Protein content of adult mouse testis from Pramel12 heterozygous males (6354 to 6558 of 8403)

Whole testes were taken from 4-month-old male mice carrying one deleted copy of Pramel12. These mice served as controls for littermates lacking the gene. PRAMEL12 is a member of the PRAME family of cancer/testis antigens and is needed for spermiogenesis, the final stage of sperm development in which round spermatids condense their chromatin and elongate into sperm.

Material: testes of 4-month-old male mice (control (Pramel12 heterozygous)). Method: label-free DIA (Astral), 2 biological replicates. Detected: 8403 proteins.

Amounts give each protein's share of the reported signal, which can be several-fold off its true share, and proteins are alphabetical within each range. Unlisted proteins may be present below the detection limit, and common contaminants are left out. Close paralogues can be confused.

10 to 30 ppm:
* Aatf – Protein AATF [Q9JKX4]
* Abcb10 – ATP-binding cassette sub-family B member 10, mitochondrial [Q9JI39]
* Ablim1 – Actin-binding LIM protein 1 [Q8K4G5]
* Actr8 – Actin-related protein 8 [Q8R2S9]
* Anapc7 – Anaphase-promoting complex subunit 7 [Q9WVM3]
* Ap4b1 – AP-4 complex subunit beta-1 [Q9WV76]
* Ap4e1 – AP-4 complex subunit epsilon-1 [Q80V94]
* Ap4s1 – AP-4 complex subunit sigma-1 [Q9WVL1]
* Ap5b1 – AP-5 complex subunit beta-1 [Q3TAP4]
* Araf – Serine/threonine-protein kinase A-Raf [P04627]
* Arhgef12 – Rho guanine nucleotide exchange factor 12 [Q8R4H2]
* Arl4a – ADP-ribosylation factor-like protein 4A [P61213]
* ASHWN_MOUSE – Ashwin [Q922M7]
* Atf7ip2 – Activating transcription factor 7-interacting protein 2 [Q3UL97]
* Atp11c – Phospholipid-transporting ATPase 11C [Q9QZW0]
* Atp13a2 – Polyamine-transporting ATPase 13A2 [Q9CTG6]
* Atp1b2 – Sodium/potassium-transporting ATPase subunit beta-2 [P14231]
* Atp7a – Copper-transporting ATPase 1 [Q64430]
* Aurkc – Aurora kinase C [O88445]
* Axl – Tyrosine-protein kinase receptor UFO [Q00993]
* Baz2b – Bromodomain adjacent to zinc finger domain protein 2B [A2AUY4]
* Bdh2 – Dehydrogenase/reductase SDR family member 6 [Q8JZV9]
* Btbd10 – BTB/POZ domain-containing protein 10 [Q80X66]
* Btrc – F-box/WD repeat-containing protein 1A [Q3ULA2]
* C1qtnf7 – Complement C1q tumor necrosis factor-related protein 7 [Q8BVD7]
* Capn15 – Calpain-15 [Q9JLG8]
* CC038_MOUSE – Uncharacterized protein C3orf38 homolog [Q3TTL0]
* Ccdc127 – Coiled-coil domain-containing protein 127 [Q3TC33]
* Ccdc174 – Coiled-coil domain-containing protein 174 [Q3U155]
* Ccdc18 – Coiled-coil domain-containing protein 18 [Q640L5]
* Ccdc30 – Coiled-coil domain-containing protein 30 [Q8BVF4]
* Ccdc86 – Coiled-coil domain-containing protein 86 [Q9JJ89]
* Ccp110 – Centriolar coiled-coil protein of 110 kDa [Q7TSH4]
* Ccpg1 – Cell cycle progression protein 1 [Q640L3]
* Cd74 – H-2 class II histocompatibility antigen gamma chain [P04441]
* Cebpz – CCAAT/enhancer-binding protein zeta [P53569]
* Cenpc – Centromere protein C [P49452]
* Cep295 – Centrosomal protein of 295 kDa [Q8BQ48]
* Ciao3 – Cytosolic iron-sulfur assembly component 3 [Q7TMW6]
* Cnp – 2',3'-cyclic-nucleotide 3'-phosphodiesterase [P16330]
* Copz2 – Coatomer subunit zeta-2 [Q9JHH9]
* Cox10 – Protoheme IX farnesyltransferase, mitochondrial [Q8CFY5]
* Ctdspl – CTD small phosphatase-like protein [P58465]
* Cyb5d1 – Cytochrome b5 domain-containing protein 1 [Q5NCY3]
* Dcaf13 – DDB1- and CUL4-associated factor 13 [Q6PAC3]
* Ddx18 – ATP-dependent RNA helicase DDX18 [Q8K363]
* Ddx49 – Probable ATP-dependent RNA helicase DDX49 [Q4FZF3]
* Degs1 – Sphingolipid delta(4)-desaturase DES1 [O09005]
* Dffa – DNA fragmentation factor subunit alpha [O54786]
* Dhcr24 – Delta(24)-sterol reductase [Q8VCH6]
* Dna2 – DNA replication ATP-dependent helicase/nuclease DNA2 [Q6ZQJ5]
* Edem3 – ER degradation-enhancing alpha-mannosidase-like protein 3 [Q2HXL6]
* Eif1ad – Probable RNA-binding protein EIF1AD [Q3THJ3]
* Ell – RNA polymerase II elongation factor ELL [O08856]
* F9 – Coagulation factor IX [P16294]
* Far1 – Fatty acyl-CoA reductase 1 [Q922J9]
* Firrm – FIGNL1-interacting regulator of recombination and mitosis [Q3TQQ9]
* Flnc – Filamin-C [Q8VHX6]
* Fmc1 – Protein FMC1 homolog [Q9CR13]
* Fnbp1l – Formin-binding protein 1-like [Q8K012]
* Fndc11 – Fibronectin type III domain-containing protein 11 [Q80WB0]
* Galnt10 – Polypeptide N-acetylgalactosaminyltransferase 10 [Q6P9S7]
* Galnt7 – N-acetylgalactosaminyltransferase 7 [Q80VA0]
* Gas6 – Growth arrest-specific protein 6 [Q61592]
* Gla – Alpha-galactosidase A [P51569]
* Gne – Bifunctional UDP-N-acetylglucosamine 2-epimerase/N-acetylmannosamine kinase [Q91WG8]
* Gng8 – Guanine nucleotide-binding protein G(I)/G(S)/G(O) subunit gamma-8 [P63078]
* Got1l1 – Putative aspartate aminotransferase, cytoplasmic 2 [Q7TSV6]
* Gpam – Glycerol-3-phosphate acyltransferase 1, mitochondrial [Q61586]
* Gpr137 – Integral membrane protein GPR137 [Q80ZU9]
* Grk4 – G protein-coupled receptor kinase 4 [O70291]
* Haus3 – HAUS augmin-like complex subunit 3 [Q8QZX2]
* Hs2st1 – Heparan sulfate 2-O-sulfotransferase 1 [Q8R3H7]
* Igf1r – Insulin-like growth factor 1 receptor [Q60751]
* Ighmbp2 – DNA-binding protein SMUBP-2 [P40694]
* Ikbkb – Inhibitor of nuclear factor kappa-B kinase subunit beta [O88351]
* Irf2bp2 – Interferon regulatory factor 2-binding protein 2 [E9Q1P8]
* Itch – E3 ubiquitin-protein ligase Itchy [Q8C863]
* Itfg2 – KICSTOR complex protein ITFG2 [Q91WI7]
* Itga5 – Integrin alpha-5 [P11688]
* Katnal2 – Katanin p60 ATPase-containing subunit A-like 2 [Q9D3R6]
* Kctd10 – BTB/POZ domain-containing adapter for CUL3-mediated RhoA degradation protein 3 [Q922M3]
* Kdm5a – Lysine-specific demethylase 5A [Q3UXZ9]
* Kiaa0513 – Uncharacterized protein KIAA0513 [Q8R0A7]
* Kif20b – Kinesin-like protein KIF20B [Q80WE4]
* Kifc1 – Kinesin-like protein KIFC1 [Q9QWT9]
* Kit – Mast/stem cell growth factor receptor Kit [P05532]
* Klhl11 – Kelch-like protein 11 [Q8CE33]
* Lca5l – Lebercilin-like protein [Q8C0X0]
* Lgals9 – Galectin-9 [O08573]
* Lin52 – Protein lin-52 homolog [Q8CD94]
* Lmbr1l – Protein LMBR1L [Q9D1E5]
* Lsp1 – Lymphocyte-specific protein 1 [P19973]
* Map3k4 – Mitogen-activated protein kinase kinase kinase 4 [O08648]
* Map7d2 – MAP7 domain-containing protein 2 [A2AG50]
* Mbd2 – Methyl-CpG-binding domain protein 2 [Q9Z2E1]
* Med15 – Mediator of RNA polymerase II transcription subunit 15 [Q924H2]
* Med7 – Mediator of RNA polymerase II transcription subunit 7 [Q9CZB6]
* Mib1 – E3 ubiquitin-protein ligase MIB1 [Q80SY4]
* Micall2 – MICAL-like protein 2 [Q3TN34]
* Miga2 – Mitoguardin 2 [Q8BK03]
* Mkrn2 – E3 ubiquitin-protein ligase makorin-2 [Q9ERV1]
* Mmtag2 – Multiple myeloma tumor-associated protein 2 homolog [Q99LX5]
* Mrpl27 – Large ribosomal subunit protein bL27m [Q99N92]
* Mrpl42 – Large ribosomal subunit protein mL42 [Q9CPV3]
* Mrps21 – Small ribosomal subunit protein bS21m [P58059]
* Naa80 – N-alpha-acetyltransferase 80 [Q9R123]
* Ncoa3 – Nuclear receptor coactivator 3 [O09000]
* Nedd4l – E3 ubiquitin-protein ligase NEDD4-like [Q8CFI0]
* Nemp1 – Nuclear envelope integral membrane protein 1 [Q6ZQE4]
* Nmi – N-myc-interactor [O35309]
* Nmnat1 – Nicotinamide/nicotinic acid mononucleotide adenylyltransferase 1 [Q9EPA7]
* Nrbp2 – Nuclear receptor-binding protein 2 [Q91V36]
* Numbl – Numb-like protein [O08919]
* Nup42 – Nucleoporin NUP42 [Q8CIC2]
* Odad1 – Outer dynein arm-docking complex subunit 1 [Q3UX62]
* Pan3 – PAN2-PAN3 deadenylation complex subunit Pan3 [Q640Q5]
* Parvb – Beta-parvin [Q9ES46]
* Pdrg1 – p53 and DNA damage-regulated protein 1 [P59048]
* Peli2 – E3 ubiquitin-protein ligase pellino homolog 2 [Q8BST6]
* Pex12 – Peroxisome assembly protein 12 [Q8VC48]
* Pex2 – Peroxisome biogenesis factor 2 [P55098]
* Phka1 – Phosphorylase b kinase regulatory subunit alpha, skeletal muscle isoform [P18826]
* Phtf1 – Protein PHTF1 [Q9QZ09]
* Pias1 – E3 SUMO-protein ligase PIAS1 [O88907]
* Pla2g7 – Platelet-activating factor acetylhydrolase [Q60963]
* Plk1 – Serine/threonine-protein kinase PLK1 [Q07832]
* Pltp – Phospholipid transfer protein [P55065]
* Polg – DNA polymerase subunit gamma-1 [P54099]
* Poli – DNA polymerase iota [Q6R3M4]
* Polr3d – DNA-directed RNA polymerase III subunit RPC4 [Q91WD1]
* Polr3h – DNA-directed RNA polymerase III subunit RPC8 [Q9D2C6]
* Pomk – Protein O-mannose kinase [Q3TUA9]
* Ppm1f – Protein phosphatase 1F [Q8CGA0]
* Ppp1r42 – Protein phosphatase 1 regulatory subunit 42 [Q8R1Z4]
* Ptprs – Receptor-type tyrosine-protein phosphatase S [B0V2N1]
* Pxk – PX domain-containing protein kinase-like protein [Q8BX57]
* Rab2b – Ras-related protein Rab-2B [P59279]
* Rab32 – Ras-related protein Rab-32 [Q9CZE3]
* Rad17 – Cell cycle checkpoint protein RAD17 [Q6NXW6]
* Rap2c – Ras-related protein Rap-2c [Q8BU31]
* Rbm28 – RNA-binding protein 28 [Q8CGC6]
* Rbpj – Recombining binding protein suppressor of hairless [P31266]
* Rftn2 – Raftlin-2 [Q8CHX7]
* Ripk1 – Receptor-interacting serine/threonine-protein kinase 1 [Q60855]
* Rrp1b – Ribosomal RNA processing protein 1 homolog B [Q91YK2]
* S100b – Protein S100-B [P50114]
* Samd15 – Sterile alpha motif domain-containing protein 15 [F6XZJ7]
* Sel1l2 – Protein sel-1 homolog 2 [Q3V172]
* Selenop – Selenoprotein P [P70274]
* Senp1 – Sentrin-specific protease 1 [P59110]
* Sesn1 – Sestrin-1 [P58006]
* Sesn3 – Sestrin-3 [Q9CYP7]
* Setd6 – N-lysine methyltransferase SETD6 [Q9CWY3]
* Sh2d6 – SH2 domain-containing protein 6 [Q9D413]
* Siae – Sialate O-acetylesterase [P70665]
* Sigmar1 – Sigma non-opioid intracellular receptor 1 [O55242]
* Sike1 – Suppressor of IKBKE 1 [Q9CPR7]
* Slc25a25 – Mitochondrial adenyl nucleotide antiporter SLC25A25 [A2ASZ8]
* Slx4 – Structure-specific endonuclease subunit SLX4 [Q6P1D7]
* Snx7 – Sorting nexin-7 [Q9CY18]
* Sorcs2 – VPS10 domain-containing receptor SorCS2 [Q9EPR5]
* Sowahd – Ankyrin repeat domain-containing protein SOWAHD [Q8BY98]
* Spc25 – Kinetochore protein Spc25 [Q3UA16]
* Spmap2l – Sperm microtubule associated protein 2-like [Q9DA15]
* Sptb – Spectrin beta chain, erythrocytic [P15508]
* Srgap3 – SLIT-ROBO Rho GTPase-activating protein 3 [Q812A2]
* Stambpl1 – AMSH-like protease [Q76N33]
* Stk11ip – Serine/threonine-protein kinase 11-interacting protein [Q3TAA7]
* Synj2 – Synaptojanin-2 [Q9D2G5]
* Tab1 – TGF-beta-activated kinase 1 and MAP3K7-binding protein 1 [Q8CF89]
* Taf6l – TAF6-like RNA polymerase II p300/CBP-associated factor-associated factor 65 kDa subunit 6L [Q8R2K4]
* Tbc1d12 – TBC1 domain family member 12 [Q6A039]
* Tbc1d25 – TBC1 domain family member 25 [A1A5B6]
* Tgfbr3 – Transforming growth factor beta receptor type 3 [O88393]
* Tgfbrap1 – Transforming growth factor-beta receptor-associated protein 1 [Q3UR70]
* Thbs1 – Thrombospondin-1 [P35441]
* Timm29 – Mitochondrial import inner membrane translocase subunit Tim29 [Q8BGX2]
* Tmc5 – Transmembrane channel-like protein 5 [Q32NZ6]
* Tmem179b – Transmembrane protein 179B [Q9CY24]
* Tmem231 – Transmembrane protein 231 [Q3U284]
* Tmem237 – Transmembrane protein 237 [Q3V0J1]
* Tmod1 – Tropomodulin-1 [P49813]
* Tp53rkb – EKC/KEOPS complex subunit Tp53rkb [Q99PW4]
* Tsacc – TSSK6-activating co-chaperone protein [Q9DA44]
* Tsr1 – Pre-rRNA-processing protein TSR1 homolog [Q5SWD9]
* Ttc16 – Tetratricopeptide repeat protein 16 [Q8C1F5]
* Ttc29 – Tetratricopeptide repeat protein 29 [Q80VM3]
* Ttc7b – Tetratricopeptide repeat protein 7B [E9Q6P5]
* Tut4 – Terminal uridylyltransferase 4 [B2RX14]
* Tut7 – Terminal uridylyltransferase 7 [Q5BLK4]
* Ugt8 – 2-hydroxyacylsphingosine 1-beta-galactosyltransferase [Q64676]
* Wdr4 – tRNA (guanine-N(7)-)-methyltransferase non-catalytic subunit WDR4 [Q9EP82]
* Wdr74 – WD repeat-containing protein 74 [Q8VCG3]
* Wdr75 – WD repeat-containing protein 75 [Q3U821]
* Wfdc1 – WAP four-disulfide core domain protein 1 [Q9ESH5]
* Xpr1 – Solute carrier family 53 member 1 [Q9Z0U0]
* Xxylt1 – Xyloside xylosyltransferase 1 [Q3U4G3]
* Zcchc17 – Zinc finger CCHC domain-containing protein 17 [Q9ESX4]
* Zdhhc20 – Palmitoyltransferase ZDHHC20 [Q5Y5T1]
* Zgrf1 – 5'-3' DNA helicase ZGRF1 [Q0VGT4]
* Znf346 – Zinc finger protein 346 [Q9R0B7]
* Znf511 – Zinc finger protein 511 [Q6P0X2]
* Znf609 – Zinc finger protein 609 [Q8BZ47]
* Znf800 – Zinc finger protein 800 [Q0VEE6]